# Gp1ba – Glycoprotein Ib platelet subunit alpha, Rattus norvegicus

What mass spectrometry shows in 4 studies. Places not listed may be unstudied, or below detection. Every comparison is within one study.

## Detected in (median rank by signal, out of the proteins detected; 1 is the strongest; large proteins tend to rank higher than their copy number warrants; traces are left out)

  blood	#77 of 1400 (1 study)
  lung	#1700 of 7600 (2 studies, 910 to 2500)
  left atrium	#2200 of 5600 (1 study)
  right atrium	#2300 of 5700 (1 study)
  right ventricle	#2500 of 5300 (1 study)
  left ventricle	#3300 of 5400 (1 study)

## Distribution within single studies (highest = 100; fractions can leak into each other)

  lung 100

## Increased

  3 h after oleic acid vs before treatment — lung tissue of rats — 2.5× (n=3)

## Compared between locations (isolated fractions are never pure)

  lung vs kidney — Rattus norvegicus — quantified only in lung (n=4)